## Arabidopsis thaliana THRRS (Threonine--tRNA ligase, mitochondrial 1) [O04630]

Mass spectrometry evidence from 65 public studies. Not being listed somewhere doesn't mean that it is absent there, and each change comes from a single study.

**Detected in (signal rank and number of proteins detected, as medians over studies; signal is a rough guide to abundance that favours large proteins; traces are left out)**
* cell suspension culture; no. 210 of 4800 (1 study)
* mature pollen; no. 190 of 3700 (1 study)
* cultured cells; no. 280 of 3500 (3 studies, 84 to 600)
* leaf epidermis; no. 440 of 3700 (1 study)
* root; no. 650 of 5700 (6 studies, 350 to 1100)
* shoot; no. 620 of 4400 (5 studies, 480 to 1600)
* leaf epidermis (Arabidopsis thaliana with Fusarium graminearum); no. 600 of 3600 (1 study)
* seedling; no. 750 of 3900 (18 studies, middle half 630 to 1000)
* whole plant; no. 840 of 4600 (5 studies, 420 to 2100)
* leaf; no. 740 of 2600 (14 studies, middle half 640 to 1000)
* seed; no. 680 of 1400 (3 studies, 480 to 710)
* embryo; no. 790 of 1900 (1 study)
* seedling (Arabidopsis thaliana with Actinacidiphila bryophytorum); no. 930 of 2400 (1 study)
* seedling (Arabidopsis thaliana with Actinacidiphila cocklensis); no. 930 of 2400 (1 study)
* rosette; no. 1100 of 3100 (4 studies, 650 to 1900)
* dry seed; no. 1100 of 2800 (1 study)

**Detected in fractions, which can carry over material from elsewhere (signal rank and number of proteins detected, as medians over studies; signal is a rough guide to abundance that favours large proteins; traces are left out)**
* cell suspension culture, soluble fraction; no. 170 of 6000 (1 study)
* cotyledon, soluble fraction; no. 270 of 1800 (1 study)
* seed, polysomes; no. 680 of 6400 (1 study)
* seed, monosomes; no. 1000 of 6300 (1 study)
* inflorescence, nuclei-enriched extract; no. 740 of 3200 (1 study)
* cultured cells, clathrin-coated vesicles; no. 850 of 3400 (1 study)

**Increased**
* pNHP1 line vs wild type [leaves of 28-day-old Arabidopsis thaliana plants]: 1.5× (n=3)
* pNHP2 line vs wild type [leaves of 28-day-old Arabidopsis thaliana plants]: 1.5× (n=3)
* cold acclimation vs non-acclimated [apoplastic cell wall-associated proteins extracted with CaCl2 from rosettes of Arabidopsis thaliana accession Col-0]: 2.2× (n=4)
* imbibed (48 h) vs freshly harvested seeds, polysomal fraction [seeds of Arabidopsis thaliana accession Col-0]: 7.9× (n=3)

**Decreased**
* 72 h vs 48 h after imbibition [seeds of Arabidopsis thaliana Col-0]: 2.6× (n=3)
* Cvi-0 vs Col-0, imbibed seeds, monosomal fraction [seeds of Arabidopsis thaliana accession Cvi-0 vs seeds of Arabidopsis thaliana accession Col-0]: 4× (n=3)
* Cvi-0 vs Col-0, imbibed seeds, polysomal fraction [seeds of Arabidopsis thaliana accession Cvi-0 vs seeds of Arabidopsis thaliana accession Col-0]: 3.6× (n=3)
* carbon starvation vs control with carbon [Arabidopsis thaliana Col-0 plants]: 2.1× (n=4)
* nitrogen starvation vs control with nitrogen [Arabidopsis thaliana Col-0 plants]: 6.7× (n=4)
* nitrogen starvation vs control with nitrogen, in atg5 knockout [Arabidopsis thaliana plants]: 6.2× (n=4)
* nitrogen starvation vs control with nitrogen, in atg7 knockout [Arabidopsis thaliana plants]: 4.7× (n=4)
* nitrogen starvation vs control with nitrogen, in atg8 nine-gene mutant [Arabidopsis thaliana plants]: 4.9× (n=4)

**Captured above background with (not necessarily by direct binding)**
* AtGRP7 RNA bait pull-down vs empty beads [AtGRP7 RNA-bait pull-downs from nuclear protein extract of Arabidopsis thaliana seedlings vs empty-bead pull-downs from nuclear protein extract of Arabidopsis thaliana seedlings]: 5.2× (n=4)